# Cricetulus griseus I79_006423, Pre-rRNA-processing protein TSR2 homolog

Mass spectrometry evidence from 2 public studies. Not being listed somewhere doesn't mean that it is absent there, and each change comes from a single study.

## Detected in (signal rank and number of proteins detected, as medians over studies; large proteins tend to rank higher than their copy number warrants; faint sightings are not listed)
- CHO-K1 cells  no. 2400 of 5000 (2 studies, 2300 to 2600)
- CHO-K1GS cells  no. 3100 of 4700 (1 study)

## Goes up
- stationary phase (168 h) vs exponential growth phase (96 h) — non-antibody-producing CHO-K1GS cells grown in shake-flask culture — 1.7-fold (n=4)